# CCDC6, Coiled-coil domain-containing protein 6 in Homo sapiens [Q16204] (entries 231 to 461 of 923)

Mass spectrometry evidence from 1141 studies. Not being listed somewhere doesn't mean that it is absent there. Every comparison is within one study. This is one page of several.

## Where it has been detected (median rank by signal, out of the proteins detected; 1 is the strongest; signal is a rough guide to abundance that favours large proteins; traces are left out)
- U2OS cells; no. 1400 of 5200 (18 studies, middle half 1300 to 1700)
- iPSC-derived neurons; no. 1600 of 6800 (6 studies, 940 to 4300)
- SW620 cells; no. 1600 of 6700 (4 studies, 1200 to 1900)
- dermal lymphatic endothelial cells; no. 1300 of 4600 (1 study)
- CHME3 cells; no. 1200 of 3800 (1 study)
- kidney tubulointerstitium; no. 1600 of 6800 (1 study)
- A549 cells (Homo sapiens with Simian adenovirus Y25 with Severe acute respiratory syndrome coronavirus 2); no. 1600 of 6400 (1 study)
- iPSC-derived midbrain progenitor cells; no. 1600 of 6700 (1 study)
- HPAF-II cells; no. 1200 of 3800 (2 studies, 1200 to 1300)
- SD-1 cells; no. 1500 of 5700 (1 study)
- MDA-MB-231 cells; no. 1400 of 4700 (33 studies, middle half 1100 to 1800)
- iPSC-derived cardiac cells; no. 1700 of 6800 (1 study)
- HaCaT cells; no. 1300 of 3900 (7 studies, 760 to 1800)
- iPSC-derived astrocytes (Homo sapiens with JC polyomavirus); no. 1800 of 7600 (1 study)
- MM6 cells; no. 1600 of 5900 (1 study)
- B cells; no. 1300 of 4400 (2 studies, 1200 to 1400)
- H1299 cells; no. 1700 of 7300 (3 studies, 1600 to 2500)
- induced hepatocytes; no. 1600 of 5900 (1 study)
- PL45 cells; no. 1000 of 2500 (1 study)
- white matter; no. 1200 of 3600 (3 studies, 1200 to 1400)
- JHOC-5 cells; no. 1700 of 6900 (2 studies, 1300 to 2100)
- HEL92.1.7 cells; no. 1600 of 5800 (1 study)
- MD55A3 cells; no. 1800 of 7700 (1 study)
- HCT116 cells; no. 1500 of 5100 (34 studies, middle half 1200 to 1800)
- Huh1 cells; no. 1600 of 5900 (2 studies, 1200 to 1900)
- U937 cells; no. 1500 of 5400 (6 studies, 1200 to 1900)
- cardiac fibroblasts; no. 1200 of 3200 (2 studies, 810 to 1500)
- tear fluid and conjunctival cells; no. 680 of 1100 (1 study)
- urothelial tumoroids; no. 1300 of 3800 (1 study)
- H460 cells; no. 1400 of 4800 (2 studies, 970 to 1900)
- CFPAC-1 cells; no. 960 of 2200 (2 studies, 760 to 1200)
- lymphoma cell lines; no. 2000 of 9100 (1 study)
- peripheral blood mononuclear cells; no. 1600 of 6100 (4 studies, 1000 to 2000)
- SW1463 cells; no. 1900 of 8600 (1 study)
- T2 cells; no. 1400 of 4700 (1 study)
- EGI-1 cells; no. 1600 of 5800 (1 study)
- synovial membrane; no. 1700 of 7000 (1 study)
- temporal lobe; no. 1300 of 3800 (1 study)
- RS4;11 cells; no. 1600 of 5800 (1 study)
- mobilized peripheral blood CD34+ cells; no. 1900 of 8300 (1 study)
- iPSC-derived cardiomyocyte differentiation culture; no. 1400 of 4400 (1 study)
- A549 cells (Homo sapiens with Human adenovirus C serotype 5); no. 1600 of 5600 (1 study)
- NALM-6 cells; no. 1900 of 8100 (1 study)
- OVCAR-3 cells; no. 1800 of 7300 (3 studies, 420 to 2200)
- Hs 766T cells; no. 1000 of 2400 (2 studies, 750 to 1300)
- 143B cells; no. 1400 of 4500 (1 study)
- CD34+ hematopoietic stem/progenitor cells; no. 1800 of 7000 (1 study)
- A549 cells (Homo sapiens with Severe acute respiratory syndrome coronavirus 2); no. 1400 of 4100 (4 studies, 830 to 2000)
- SCaBER cells; no. 1600 of 5400 (1 study)
- T-REx-293 cells; no. 1800 of 7100 (2 studies, 1500 to 2100)
- bone marrow stromal cells; no. 1100 of 2800 (2 studies, 930 to 1300)
- dental pulp stem cells; no. 1400 of 4400 (1 study)
- HCC38 cells; no. 660 of 960 (1 study)
- SW48 cells; no. 1200 of 3400 (1 study)
- alveolar type 2 epithelial cells; no. 1100 of 2600 (1 study)
- platelets; no. 1300 of 3500 (4 studies, 850 to 2600)
- sperm; no. 1300 of 3800 (4 studies, 690 to 3900)
- DLD-1 cells; no. 1400 of 4200 (8 studies, middle half 1100 to 1800)
- 22Rv1 cells; no. 1600 of 5200 (7 studies, 1200 to 2600)
- bronchial epithelial cells (Homo sapiens with Severe acute respiratory syndrome coronavirus 2); no. 1600 of 5400 (1 study)
- LX-2 cells; no. 1800 of 7300 (2 studies, 1800 to 1900)
- HAP1 cells; no. 1800 of 7100 (11 studies, middle half 1500 to 2000)
- microglia; no. 1800 of 7200 (1 study)
- enteroids; no. 1700 of 6300 (1 study)
- bronchial epithelial cells (Homo sapiens with Severe acute respiratory syndrome-related coronavirus); no. 1600 of 5400 (1 study)
- liver spheroids; no. 1700 of 5900 (1 study)
- cerebral organoids; no. 1700 of 6100 (7 studies, 960 to 2300)
- stem cell-derived islets; no. 1500 of 4700 (1 study)
- K562 cells; no. 1700 of 6000 (22 studies, middle half 1400 to 1900)
- valve interstitial cells; no. 1900 of 7600 (1 study)
- HK-2 cells (Homo sapiens with Severe acute respiratory syndrome coronavirus 2); no. 1400 of 4300 (1 study)
- skin fibroblasts; no. 1400 of 4300 (8 studies, middle half 1300 to 1800)
- leukemic stem/progenitor cells; no. 1900 of 7800 (1 study)
- melanoma; no. 1900 of 7300 (3 studies, 1500 to 2300)
- pancreatic tumor epithelium; no. 1200 of 3200 (1 study)
- breast tumor; no. 1400 of 4100 (7 studies, 960 to 2400)
- Huh7 cells; no. 1900 of 7400 (9 studies, middle half 1700 to 2200)
- OVCAR-8 cells; no. 1800 of 6300 (2 studies, 930 to 2600)
- HFF-1 cells; no. 1600 of 5400 (3 studies, 1300 to 2000)
- Caki-1 cells; no. 1300 of 3400 (1 study)
- pleura; no. 1700 of 5500 (1 study)
- MKN45 cells; no. 1100 of 2400 (1 study)
- U251 cells; no. 1600 of 5400 (3 studies, 1500 to 1900)
- T-ALL cells; no. 1900 of 7500 (1 study)
- MEL202 R625G-DEG cells; no. 2000 of 7900 (1 study)
- HBEC3-KT cells; no. 1500 of 4600 (1 study)
- lung adenocarcinoma cells; no. 1900 of 7100 (2 studies, 1300 to 2400)
- iPSC-derived myoblasts; no. 1700 of 5700 (1 study)
- colon goblet cells; no. 1800 of 6800 (1 study)
- monocyte-derived macrophages; no. 1700 of 5700 (7 studies, 970 to 3000)
- astrocytes; no. 1600 of 4800 (2 studies, 1300 to 1800)
- glioblastoma tumor; no. 1300 of 3100 (1 study)
- HFFF-TERT fibroblasts; no. 1900 of 6900 (2 studies, 1700 to 2100)
- dermal fibroblasts; no. 1700 of 5700 (9 studies, middle half 1700 to 1900)
- amygdala; no. 940 of 1700 (1 study)
- cancer-associated fibroblasts; no. 1900 of 6700 (2 studies, 1200 to 2600)
- SW480 and SW620 cells; no. 1400 of 3700 (1 study)
- T24 cells; no. 1500 of 4400 (4 studies, 1100 to 2600)
- HEK293 cells; no. 1800 of 6100 (43 studies, middle half 1400 to 2300)
- iPSC-derived midbrain dopaminergic neurons; no. 1900 of 6800 (2 studies, 1800 to 2000)
- reticulocytes; no. 780 of 1200 (1 study)
- epidermis; no. 1100 of 2300 (3 studies, 520 to 1200)
- HT-1080 cells; no. 1600 of 5000 (5 studies, 1500 to 2200)
- bone marrow plasma cells; no. 1500 of 4400 (2 studies, 1300 to 1800)
- KMS-34 cells; no. 1600 of 4700 (1 study)
- EA.hy926 cells; no. 2000 of 7900 (2 studies, 1800 to 2300)
- ACHN cells; no. 1300 of 3400 (1 study)
- MCF10A cells; no. 1700 of 5600 (9 studies, middle half 1600 to 2100)
- A549 cells (Homo sapiens with Influenza A virus); no. 1900 of 7100 (4 studies, 990 to 2400)
- blood platelets; no. 1400 of 3700 (2 studies, 1300 to 1400)
- prostate; no. 1600 of 4700 (2 studies, 1100 to 2100)
- lung; no. 1600 of 4700 (7 studies, 1400 to 2400)
- NCM460 cells; no. 850 of 1300 (1 study)
- BJ-5ta cells; no. 1900 of 6400 (1 study)
- dermal microvascular endothelial cells; no. 1900 of 6700 (2 studies, 1800 to 2100)
- HFFF-TERT fibroblasts (Homo sapiens with Vaccinia virus); no. 2000 of 6900 (2 studies, 1700 to 2200)
- SCC13 cells; no. 1600 of 4400 (1 study)
- colorectal adenoma; no. 1700 of 5200 (2 studies, 1500 to 1900)
- HPAC cells; no. 1200 of 2400 (3 studies, 570 to 1500)
- pancreas; no. 1900 of 6200 (3 studies, 1300 to 2900)
- HPNE cells; no. 1700 of 4900 (1 study)
- fibroblasts (Homo sapiens with human cytomegalovirus); no. 1900 of 6600 (1 study)
- HMy2.C1R cells; no. 2100 of 7700 (1 study)
- RT-112 cells; no. 1200 of 2600 (2 studies, 840 to 1600)
- 293T cells (Homo sapiens with Severe acute respiratory syndrome coronavirus 2); no. 2100 of 7600 (1 study)
- SUIT-2 cells; no. 1100 of 2300 (2 studies, 940 to 1300)
- DAOY cells; no. 1800 of 5900 (2 studies, 1800 to 1900)
- iPS cells; no. 1400 of 3400 (5 studies, 580 to 1700)
- Huh7 cells (Homo sapiens with SARS coronavirus); no. 1900 of 6500 (1 study)
- cortical organoids; no. 1700 of 4900 (4 studies, 1300 to 2000)
- A431/CCKBR cells; no. 1400 of 3500 (1 study)
- lentoid bodies; no. 2200 of 8700 (1 study)
- middle temporal gyrus; no. 1400 of 3200 (1 study)
- ECRF24 cells; no. 1400 of 3300 (1 study)
- SK-OV-3 cells; no. 1500 of 3900 (5 studies, 480 to 2000)
- iPSC-derived astrocytes; no. 2000 of 6800 (4 studies, 1900 to 3500)
- LM3 cells; no. 1800 of 5300 (1 study)
- lymphoblastoid cells; no. 1500 of 3600 (2 studies, 1000 to 1900)
- SEM cells; no. 2200 of 8100 (1 study)
- breast cell lines; no. 1200 of 2300 (1 study)
- HK-2 cells; no. 1600 of 4600 (2 studies, 1100 to 2200)
- myoblasts; no. 1400 of 3400 (1 study)
- ChiPS4 cells; no. 1500 of 3900 (1 study)
- cultured breast cell line; no. 2000 of 6900 (1 study)
- 293T cells; no. 1800 of 5400 (2 studies, 1500 to 2100)
- bronchoalveolar lavage fluid; no. 1700 of 4600 (1 study)
- myoblasts (Homo sapiens with Zika virus); no. 1400 of 3300 (1 study)
- aortic smooth muscle cells; no. 1800 of 5300 (1 study)
- colon submucosa/wall; no. 1300 of 3000 (1 study)
- GAMG cells; no. 2100 of 7000 (2 studies, 2000 to 2100)
- colon; no. 1600 of 4400 (6 studies, 1100 to 2700)
- MV4-11 cells; no. 2000 of 6300 (6 studies, 1200 to 2700)
- iPSC-derived cardiomyocytes; no. 1900 of 6000 (7 studies, 1200 to 2300)
- WPMY-1 cells; no. 1400 of 3100 (1 study)
- hepatic stellate cells; no. 2000 of 6400 (1 study)
- meibomian gland carcinoma cells; no. 1500 of 3800 (1 study)
- endometrium; no. 1600 of 4000 (1 study)
- glioblastoma cells; no. 2100 of 7200 (3 studies, 1700 to 3400)
- monocytes; no. 1400 of 3100 (2 studies, 1100 to 1700)
- monocyte-derived mature dendritic cells; no. 1500 of 3900 (1 study)
- lung microvascular endothelial cells; no. 1700 of 4600 (1 study)
- glioma stem cells; no. 2300 of 8500 (2 studies, 1100 to 3500)
- OE19 cells; no. 1400 of 3200 (1 study)
- NB4 cells; no. 1700 of 4900 (2 studies, 1700 to 1800)
- SUIT-2.028 cells; no. 1000 of 1700 (1 study)
- induced neurons; no. 1900 of 5900 (5 studies, 1200 to 3200)
- Jurkat cells; no. 2000 of 6300 (16 studies, middle half 1700 to 2200)
- SU.86.86 cells; no. 2200 of 7900 (1 study)
- cartilage chondrocytes; no. 1400 of 3100 (1 study)
- lung tumor; no. 1700 of 4700 (5 studies, 1600 to 2000)
- SaOS-2 cells; no. 1800 of 5400 (2 studies, 1300 to 2400)
- MOLM-13 cells; no. 1900 of 5800 (3 studies, 1300 to 2300)
- MIA PaCa-2 cells; no. 1900 of 5600 (10 studies, middle half 1300 to 2300)
- PeTa cells; no. 1500 of 3700 (1 study)
- ARPE-19 cells; no. 2000 of 6600 (2 studies, 1900 to 2200)
- A431 cells; no. 2000 of 6200 (4 studies, 1100 to 2700)
- HEK293 Flp-In cells; no. 2300 of 8400 (1 study)
- brain; no. 1700 of 4500 (4 studies, 1100 to 2100)
- differentiated neural progenitor cells; no. 1900 of 5900 (1 study)
- PC-3 and PC-3M cells; no. 1300 of 2600 (1 study)
- hepatocyte-like cells; no. 1500 of 3300 (1 study)
- colorectal cancer organoids; no. 2000 of 6200 (3 studies, 840 to 3500)
- LNCaP cells; no. 2000 of 6100 (6 studies, 1600 to 2700)
- BEAS-2B cells; no. 1800 of 5100 (2 studies, 1600 to 2100)
- mesangial cells; no. 2100 of 6800 (1 study)
- podocytes; no. 1400 of 2900 (1 study)
- SKM-1 cells; no. 2000 of 6000 (1 study)
- Huh7 cells (Homo sapiens with Severe acute respiratory syndrome coronavirus 2); no. 2000 of 5900 (2 studies, 1400 to 2500)
- breast; no. 2100 of 6600 (2 studies, 1000 to 3200)
- HFFF2 cells (Homo sapiens with Human betaherpesvirus 5); no. 2100 of 6800 (1 study)
- HEK293T cells; no. 1900 of 5500 (42 studies, middle half 1300 to 2500)
- UT-7 cells; no. 2000 of 5900 (1 study)
- SH-SY5Y cells; no. 2200 of 7500 (13 studies, middle half 1800 to 2500)
- sensorimotor cortex; no. 1500 of 3200 (1 study)
- PNT1A cells; no. 1900 of 5300 (1 study)
- Caki-2 cells; no. 1500 of 3300 (1 study)
- AML blasts; no. 2000 of 5800 (2 studies, 1100 to 2800)
- keratinocytes; no. 1700 of 4100 (6 studies, 930 to 2000)
- UM-UC-3 cells; no. 1700 of 4100 (2 studies, 1300 to 2100)
- HFFF-TERT fibroblasts (Homo sapiens with Human betaherpesvirus 5); no. 2200 of 7000 (2 studies, 1800 to 2600)
- chronic lymphocytic leukemia cells; no. 1600 of 3800 (3 studies, 1300 to 1700)
- monocyte-derived dendritic cells; no. 1200 of 2100 (1 study)
- MNT-1 cells; no. 2000 of 5800 (2 studies, 1800 to 2200)
- HPDE cells; no. 1300 of 2500 (1 study)
- mature monocyte-derived dendritic cells; no. 1600 of 3800 (1 study)
- A549 cells (Homo sapiens with Influenza B virus); no. 1900 of 5300 (1 study)
- pancreatic cancer cells; no. 2000 of 5900 (2 studies, 2000 to 2100)
- HepG2 cells; no. 2100 of 6400 (18 studies, middle half 1700 to 2500)
- ERα-CALUX cells; no. 1800 of 4700 (1 study)
- prostate cancer organoids; no. 2200 of 7100 (1 study)
- RPE1 cells; no. 1800 of 4600 (3 studies, 1400 to 2500)
- PLB-985 cells; no. 2000 of 5900 (1 study)
- ileum; no. 1600 of 3500 (1 study)
- skin; no. 1600 of 3600 (8 studies, middle half 1100 to 2000)
- SIG-M5 cells; no. 2000 of 5800 (1 study)
- ME-1 cells; no. 2000 of 5800 (1 study)
- motor cortex; no. 1500 of 3000 (1 study)
- HL-60 cells; no. 2000 of 5500 (4 studies, 1200 to 2700)
- adrenal gland; no. 2200 of 6900 (2 studies, 1900 to 2500)
- esophageal epithelium; no. 1300 of 2500 (1 study)
- EOL-1 cells; no. 2000 of 5900 (1 study)
- MCF7-TR cells; no. 1500 of 3100 (1 study)
- MO3.13 cells; no. 1400 of 2600 (2 studies, 1100 to 1600)
- Expi293F cells; no. 1600 of 3400 (1 study)
- Ramos cells; no. 2000 of 5500 (4 studies, 2000 to 2500)
- A549-ACE2 cells (Homo sapiens with Severe acute respiratory syndrome-related coronavirus); no. 2000 of 5700 (1 study)
- AC16 cells; no. 2200 of 6500 (2 studies, 2000 to 2300)
- WI-38 cells; no. 1400 of 2500 (1 study)
- MDA-MB-415 cells; no. 1700 of 4000 (1 study)
- NCI-H23 cells; no. 2000 of 5400 (2 studies, 1500 to 2500)
- trophectoderm stem cells; no. 1500 of 3000 (1 study)